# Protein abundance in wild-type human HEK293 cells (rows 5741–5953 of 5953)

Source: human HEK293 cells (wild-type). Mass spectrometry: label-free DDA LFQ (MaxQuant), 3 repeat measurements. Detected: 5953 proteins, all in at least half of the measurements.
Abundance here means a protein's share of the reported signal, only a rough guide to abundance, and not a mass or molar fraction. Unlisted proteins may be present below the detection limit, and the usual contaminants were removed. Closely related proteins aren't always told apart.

rank,symbol,protein,amount (ppm),found_in
5741,FMNL3,Formin-like protein 3,4,3/3
5742,TMLHE,"Trimethyllysine dioxygenase, mitochondrial",4,2/3
5743,COQ10B,"Coenzyme Q-binding protein COQ10 homolog B, mitochondrial",4,2/3
5744,P4HTM,Transmembrane prolyl 4-hydroxylase,4,2/3
5745,PIKFYVE,1-phosphatidylinositol 3-phosphate 5-kinase,4,2/3
5746,GKAP1,G kinase-anchoring protein 1,4,2/3
5747,RAB3D,Ras-related protein Rab-3D,4,2/3
5748,BCAM,Basal cell adhesion molecule,4,2/3
5749,NCOA4,Nuclear receptor coactivator 4,4,2/3
5750,ELP5,Elongator complex protein 5,3.9,2/3
5751,EPN3,Epsin-3,3.9,2/3
5752,YTHDF1,YTH domain-containing family protein 1,3.9,2/3
5753,CPM,Carboxypeptidase M,3.9,2/3
5754,ARMC8,Armadillo repeat-containing protein 8,3.9,3/3
5755,HIRA,Protein HIRA,3.9,2/3
5756,ZNF445,Zinc finger protein 445,3.9,2/3
5757,CCDC32,Coiled-coil domain-containing protein 32,3.9,2/3
5758,SLC41A3,Solute carrier family 41 member 3,3.9,3/3
5759,KMT2A,Histone-lysine N-methyltransferase 2A,3.9,2/3
5760,ATG4C,Cysteine protease ATG4C,3.9,2/3
5761,ARL6,ADP-ribosylation factor-like protein 6,3.9,2/3
5762,OTUD4,OTU domain-containing protein 4,3.9,2/3
5763,ADNP2,Activity-dependent neuroprotector homeobox protein 2,3.9,2/3
5764,TNFAIP8,Tumor necrosis factor alpha-induced protein 8,3.9,2/3
5765,BLTP3A,Bridge-like lipid transfer protein family member 3A,3.9,2/3
5766,RMDN2,Regulator of microtubule dynamics protein 2,3.8,2/3
5767,PPP3CB,Serine/threonine-protein phosphatase 2B catalytic subunit beta isoform,3.8,2/3
5768,PRR11,Proline-rich protein 11,3.8,2/3
5769,GMEB1,Glucocorticoid modulatory element-binding protein 1,3.8,2/3
5770,PAAT,ATPase PAAT,3.8,2/3
5771,FYN,Tyrosine-protein kinase Fyn,3.8,2/3
5772,H6PD,GDH/6PGL endoplasmic bifunctional protein,3.8,3/3
5773,ECT2,Protein ECT2,3.8,2/3
5774,PHF21A,PHD finger protein 21A,3.8,2/3
5775,VCPIP1,Deubiquitinating protein VCPIP1,3.8,2/3
5776,DYM,Dymeclin,3.8,2/3
5777,WDR45,WD repeat domain phosphoinositide-interacting protein 4,3.8,3/3
5778,FAM117B,Protein FAM117B,3.7,2/3
5779,UIMC1,BRCA1-A complex subunit RAP80,3.7,2/3
5780,ARHGEF6,Rho guanine nucleotide exchange factor 6,3.7,2/3
5781,DXO,Decapping and exoribonuclease protein,3.7,2/3
5782,KPNA5,Importin subunit alpha-6,3.7,3/3
5783,FBXO5,F-box only protein 5,3.7,2/3
5784,EIF2AK4,eIF-2-alpha kinase GCN2,3.7,2/3
5785,RABGAP1L,Rab GTPase-activating protein 1-like,3.7,2/3
5786,FAT1,Protocadherin Fat 1,3.7,2/3
5787,SERPINB9,Serpin B9,3.6,2/3
5788,PEAK1,Inactive tyrosine-protein kinase PEAK1,3.6,3/3
5789,SIRPA,Tyrosine-protein phosphatase non-receptor type substrate 1,3.6,2/3
5790,FIRRM,FIGNL1-interacting regulator of recombination and mitosis,3.6,2/3
5791,CENPX,Centromere protein X,3.6,3/3
5792,LIN7B,Protein lin-7 homolog B,3.6,3/3
5793,CCDC90B,"Coiled-coil domain-containing protein 90B, mitochondrial",3.6,2/3
5794,INTS10,Integrator complex subunit 10,3.6,2/3
5795,NR2C2,Nuclear receptor subfamily 2 group C member 2,3.6,2/3
5796,HID1,Protein HID1,3.6,2/3
5797,FUNDC1,FUN14 domain-containing protein 1,3.6,2/3
5798,TXNL4B,Thioredoxin-like protein 4B,3.6,2/3
5799,STK10,Serine/threonine-protein kinase 10,3.6,2/3
5800,FHL2,Four and a half LIM domains protein 2,3.6,2/3
5801,FGFR1,Fibroblast growth factor receptor 1,3.6,2/3
5802,SIPA1L2,Signal-induced proliferation-associated 1-like protein 2,3.6,2/3
5803,MAN1B1,"Endoplasmic reticulum mannosyl-oligosaccharide 1,2-alpha-mannosidase",3.5,2/3
5804,DAB2,Disabled homolog 2,3.5,2/3
5805,SH3PXD2B,SH3 and PX domain-containing protein 2B,3.5,2/3
5806,NME7,Nucleoside diphosphate kinase homolog 7,3.5,2/3
5807,PDSS1,All trans-polyprenyl-diphosphate synthase PDSS1,3.5,3/3
5808,CUEDC2,CUE domain-containing protein 2,3.5,2/3
5809,CBX6,Chromobox protein homolog 6,3.5,2/3
5810,TTC17,Tetratricopeptide repeat protein 17,3.5,2/3
5811,HLA-E,"HLA class I histocompatibility antigen, alpha chain E",3.5,2/3
5812,HPS6,BLOC-2 complex member HPS6,3.5,2/3
5813,MTFR2,Mitochondrial fission regulator 2,3.5,3/3
5814,CPT1A,"Carnitine O-palmitoyltransferase 1, liver isoform",3.4,2/3
5815,RTN4R,Reticulon-4 receptor,3.4,3/3
5816,SNTA1,Alpha-1-syntrophin,3.4,2/3
5817,LAMA1,Laminin subunit alpha-1,3.4,2/3
5818,THAP12,52 kDa repressor of the inhibitor of the protein kinase,3.4,3/3
5819,DOCK9,Dedicator of cytokinesis protein 9,3.4,2/3
5820,OMA1,"Metalloendopeptidase OMA1, mitochondrial",3.4,3/3
5821,KDM6A,Lysine-specific demethylase 6A,3.4,2/3
5822,BARD1,BRCA1-associated RING domain protein 1,3.4,2/3
5823,CHPF2,Chondroitin sulfate glucuronyltransferase,3.4,2/3
5824,ARFGEF3,Brefeldin A-inhibited guanine nucleotide-exchange protein 3,3.4,2/3
5825,SMG7,Nonsense-mediated mRNA decay factor SMG7,3.4,3/3
5826,EHD3,EH domain-containing protein 3,3.4,2/3
5827,GPAT3,Glycerol-3-phosphate acyltransferase 3,3.4,2/3
5828,URGCP,Up-regulator of cell proliferation,3.4,2/3
5829,NUDT16,U8 snoRNA-decapping enzyme,3.4,2/3
5830,RPP14,Ribonuclease P protein subunit p14,3.3,3/3
5831,ARFRP1,ADP-ribosylation factor-related protein 1,3.3,3/3
5832,SLC27A3,Long-chain fatty acid transport protein 3,3.3,2/3
5833,BRCA1,Breast cancer type 1 susceptibility protein,3.3,2/3
5834,DNMBP,Dynamin-binding protein,3.3,2/3
5835,WWP2,NEDD4-like E3 ubiquitin-protein ligase WWP2,3.3,2/3
5836,LIN9,Protein lin-9 homolog,3.3,2/3
5837,CEP250,Centrosome-associated protein CEP250,3.3,2/3
5838,MTRFR,Mitochondrial translation release factor in rescue,3.3,3/3
5839,ULBP1,UL16-binding protein 1,3.3,2/3
5840,TM7SF3,Transmembrane 7 superfamily member 3,3.2,2/3
5841,CRACD,Capping protein-inhibiting regulator of actin dynamics,3.2,2/3
5842,PXDN,Peroxidasin homolog,3.2,2/3
5843,SARM1,NAD(+) hydrolase SARM1,3.2,2/3
5844,CALR3,Calreticulin-3,3.2,2/3
5845,MAP3K4,Mitogen-activated protein kinase kinase kinase 4,3.2,2/3
5846,ZNF875,Zinc finger protein 875,3.2,2/3
5847,CEP76,Centrosomal protein of 76 kDa,3.2,2/3
5848,LRRC8E,Volume-regulated anion channel subunit LRRC8E,3.2,2/3
5849,ITGA7,Integrin alpha-7,3.2,2/3
5850,SHQ1,Protein SHQ1 homolog,3.1,2/3
5851,SUPT3H,Transcription initiation protein SPT3 homolog,3.1,2/3
5852,FN1,Fibronectin,3.1,2/3
5853,SH3KBP1,SH3 domain-containing kinase-binding protein 1,3.1,2/3
5854,DYNC2LI1,Cytoplasmic dynein 2 light intermediate chain 1,3.1,2/3
5855,HOXA5,Homeobox protein Hox-A5,3.1,2/3
5856,FZD6,Frizzled-6,3.1,2/3
5857,MANSC1,MANSC domain-containing protein 1,3.1,2/3
5858,TBX2,T-box transcription factor TBX2,3.1,2/3
5859,YAF2,YY1-associated factor 2,3.1,3/3
5860,DOCK1,Dedicator of cytokinesis protein 1,3.1,2/3
5861,DOCK6,Dedicator of cytokinesis protein 6,3.1,2/3
5862,SUPT7L,STAGA complex 65 subunit gamma,3,2/3
5863,CHM,Rab proteins geranylgeranyltransferase component A 1,3,2/3
5864,MLX,Max-like protein X,3,2/3
5865,RC3H1,Roquin-1,3,3/3
5866,CACHD1,VWFA and cache domain-containing protein 1,3,2/3
5867,ATM,Serine-protein kinase ATM,3,2/3
5868,DNAJC6,Auxilin,2.9,2/3
5869,NSUN6,tRNA (cytosine(72)-C(5))-methyltransferase NSUN6,2.9,2/3
5870,PGM2L1,"Glucose 1,6-bisphosphate synthase",2.9,2/3
5871,CLIC6/CLIC5,Chloride intracellular channel protein 6,2.9,3/3
5872,CRTC3,CREB-regulated transcription coactivator 3,2.9,2/3
5873,PRKAR1B,cAMP-dependent protein kinase type I-beta regulatory subunit,2.9,3/3
5874,ZNF652,Zinc finger protein 652,2.9,2/3
5875,ARAP1,"Arf-GAP with Rho-GAP domain, ANK repeat and PH domain-containing protein 1",2.8,2/3
5876,SH3GL3,Endophilin-A3,2.8,2/3
5877,UNC119,Protein unc-119 homolog A,2.8,2/3
5878,BACH1,Transcription regulator protein BACH1,2.8,2/3
5879,TAF4,Transcription initiation factor TFIID subunit 4,2.8,2/3
5880,CTIF,CBP80/20-dependent translation initiation factor,2.8,2/3
5881,CAV2,Caveolin-2,2.7,2/3
5882,WASHC2C,WASH complex subunit 2C,2.7,2/3
5883,ZNF536,Zinc finger protein 536,2.7,2/3
5884,CPEB4,Cytoplasmic polyadenylation element-binding protein 4,2.7,2/3
5885,CEP120,Centrosomal protein of 120 kDa,2.7,2/3
5886,DNMT3B,DNA (cytosine-5)-methyltransferase 3B,2.7,2/3
5887,ATF6B,Cyclic AMP-dependent transcription factor ATF-6 beta,2.7,2/3
5888,TCEAL4,Transcription elongation factor A protein-like 4,2.6,2/3
5889,ABHD3,Phospholipase ABHD3,2.6,2/3
5890,ABCA3,Phospholipid-transporting ATPase ABCA3,2.6,2/3
5891,VPS37C,Vacuolar protein sorting-associated protein 37C,2.6,2/3
5892,RAB27B,Ras-related protein Rab-27B,2.6,3/3
5893,KANK2,KN motif and ankyrin repeat domain-containing protein 2,2.6,2/3
5894,ICE1,Little elongation complex subunit 1,2.5,2/3
5895,FUT8,"Alpha-(1,6)-fucosyltransferase",2.5,2/3
5896,ARSK,Arylsulfatase K,2.5,2/3
5897,TMPPE,Transmembrane protein with metallophosphoesterase domain,2.5,2/3
5898,SETD1B,Histone-lysine N-methyltransferase SETD1B,2.5,2/3
5899,ITGA1,Integrin alpha-1,2.4,2/3
5900,GSDME,Gasdermin-E,2.4,2/3
5901,IREB2,Iron-responsive element-binding protein 2,2.4,2/3
5902,ARVCF,Splicing regulator ARVCF,2.4,3/3
5903,PPP1R18,Phostensin,2.4,2/3
5904,HUS1,Checkpoint protein HUS1,2.4,3/3
5905,NAAA,N-acylethanolamine-hydrolyzing acid amidase,2.4,2/3
5906,KAT5,Histone acetyltransferase KAT5,2.3,2/3
5907,LRSAM1,E3 ubiquitin-protein ligase LRSAM1,2.3,2/3
5908,ARMH3,Armadillo-like helical domain-containing protein 3,2.2,2/3
5909,GUCY1B1,Guanylate cyclase soluble subunit beta-1,2.2,2/3
5910,ST7,Suppressor of tumorigenicity 7 protein,2.2,2/3
5911,SMPD1,Sphingomyelin phosphodiesterase,2.1,2/3
5912,EDARADD,Ectodysplasin-A receptor-associated adapter protein,2.1,2/3
5913,ZNF574,Zinc finger protein 574,2.1,2/3
5914,TMEM167A,Protein kish-A,2.1,2/3
5915,TAF5,Transcription initiation factor TFIID subunit 5,2,2/3
5916,NFKB2,Nuclear factor NF-kappa-B p100 subunit,2,2/3
5917,PLAUR,Urokinase plasminogen activator surface receptor,2,2/3
5918,SLC1A1,Excitatory amino acid transporter 3,2,2/3
5919,SLC36A1,Proton-coupled amino acid transporter 1,2,2/3
5920,SGO1,Shugoshin 1,2,2/3
5921,ACSS2,"Acetyl-coenzyme A synthetase, cytoplasmic",2,2/3
5922,FBXW9,F-box/WD repeat-containing protein 9,2,3/3
5923,ZBED1,E3 SUMO-protein ligase ZBED1,1.9,2/3
5924,PIAS4,E3 SUMO-protein ligase PIAS4,1.9,2/3
5925,XRCC3,DNA repair protein XRCC3,1.9,2/3
5926,PPP2R2D,Serine/threonine-protein phosphatase 2A 55 kDa regulatory subunit B delta isoform,1.9,2/3
5927,EYA4,Protein phosphatase EYA4,1.9,2/3
5928,IFI35,Interferon-induced 35 kDa protein,1.8,2/3
5929,METTL14,N(6)-adenosine-methyltransferase non-catalytic subunit METTL14,1.8,2/3
5930,INTS6,Integrator complex subunit 6,1.8,2/3
5931,TRIM3,Tripartite motif-containing protein 3,1.7,2/3
5932,STARD4,StAR-related lipid transfer protein 4,1.6,2/3
5933,SLC4A2,Anion exchange protein 2,1.6,2/3
5934,JARID2,Protein Jumonji,1.6,2/3
5935,MTM1,Myotubularin,1.5,2/3
5936,PRR36,Proline-rich protein 36,1.5,2/3
5937,ETV6,Transcription factor ETV6,1.5,2/3
5938,SNX16,Sorting nexin-16,1.4,2/3
5939,SLF2,SMC5-SMC6 complex localization factor protein 2,1.3,2/3
5940,SLC25A16,Solute carrier family 25 member 16,1.2,2/3
5941,PPP1R13L,RelA-associated inhibitor,1.2,2/3
5942,MRC2,C-type mannose receptor 2,1.2,2/3
5943,NEXN,Nexilin,1.1,2/3
5944,KMT5C,Histone-lysine N-methyltransferase KMT5C,1,2/3
5945,ZDHHC20,Palmitoyltransferase ZDHHC20,1,2/3
5946,TM7SF2,Delta(14)-sterol reductase TM7SF2,0.98,2/3
5947,SMPD2,Sphingomyelin phosphodiesterase 2,0.91,2/3
5948,CCDC28B,Coiled-coil domain-containing protein 28B,0.83,2/3
5949,FGFR2,Fibroblast growth factor receptor 2,0.69,2/3
5950,MELTF,Melanotransferrin,0.63,2/3
5951,MYOF,Myoferlin,0.41,2/3
5952,SYNM,Synemin,0.12,2/3
5953,FLNC,Filamin-C,0.11,2/3